Lipids detected in negative ion mode in FACS-sorted microglia from 8-month-old wild-type mice

FACS-sorted microglia from the brains of 8-month-old wild-type mice, without a Gpr34 deletion or an amyloid precursor protein knock-in, were extracted with methyl tert-butyl ether. The lipids were measured by targeted reversed-phase LC-MS/MS in negative ion mode. GPR34 is a microglia-enriched lipid-sensing receptor studied here in the context of Alzheimer's disease.

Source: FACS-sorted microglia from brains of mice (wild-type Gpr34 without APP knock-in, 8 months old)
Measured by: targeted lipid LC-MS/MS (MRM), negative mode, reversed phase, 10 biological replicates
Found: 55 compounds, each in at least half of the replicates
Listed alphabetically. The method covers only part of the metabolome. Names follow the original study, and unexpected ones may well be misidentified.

Arachidonic acid
BMP 16:0_18:1
BMP 16:0_20:4
BMP 16:1_16:1
BMP 18:0_18:1
BMP 18:0_20:4
BMP 18:1_18:1
BMP 20:4_20:4
BMP 22:6_22:6
Cholesterol sulfate
CL 72:6
GM3 d36:1
LPE 16:0
LPE 18:0
LPG 18:1
Oleic acid
PA 16:0_18:1
PA 18:1_18:1
Palmitic acid
Palmitoleic acid
PE O-16:0/20:4
PE O-16:0/22:6
PE O-18:0/20:4
PE O-18:0/22:6
PE P-16:0/20:4
PE P-16:0/20:5
PE P-16:0/22:4
PE P-16:0/22:6
PE P-18:0/18:1
PE P-18:0/18:2
PE P-18:0/20:4
PE P-18:0/20:5
PE P-18:0/22:6
PE P-18:1/20:4
PE P-18:1/22:6
PG 16:0_18:1
PI 16:0_18:1
PI 16:0_20:4
PI 16:0_22:6
PI 18:0_18:1
PI 18:0_20:4
PI 18:0_22:6
PI 18:1_18:1
PI 20:4_20:4
PS 16:0_18:1
PS 16:0_20:4
PS 16:0_22:6
PS 18:0_18:1
PS 18:0_20:4
PS 18:0_22:6
PS 18:1_18:1
SHexCer 18:1;O2/18:0
SHexCer 18:1;O2/24:0
SHexCer 18:1;O2/24:1
SHexCer 18:1;O2/24:1;O

This is a targeted panel and is not ordered by amount. It includes many bis(monoacylglycero)phosphate species, which are lipids of late endosomes and lysosomes, together with plasmalogen ethanolamine phospholipids, phosphatidylinositols, phosphatidylserines and free fatty acids. The sulfatides (SHexCer) are major myelin lipids, so their presence may reflect myelin taken up by microglia or myelin carried through the sort.